Mus musculus Pcdhgb1 (Protocadherin gamma B1)

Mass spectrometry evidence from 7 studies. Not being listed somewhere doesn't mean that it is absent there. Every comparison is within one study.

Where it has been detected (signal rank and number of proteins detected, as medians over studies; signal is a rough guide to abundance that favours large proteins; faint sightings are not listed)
* ML-1 cells [rank 2800 of 7000 (1 study)]
* retinal progenitor cells [rank 2700 of 4700 (1 study)]
* embryonic fibroblasts [rank 4600 of 9000 (1 study)]
* lung [rank 6200 of 9700 (1 study)]
* brain [rank 6500 of 11000 (1 study)]

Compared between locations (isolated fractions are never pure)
* Mus musculus membranes; lung vs liver: 14x higher (n=3)

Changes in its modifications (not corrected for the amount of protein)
* T915 phosphorylation (Q91XW9): hippocampus of adult male C57BL/6N mice; pilocarpine-induced status epilepticus vs mock treatment, both 24 h after, diazepam given to both: 2.1x higher (n=4)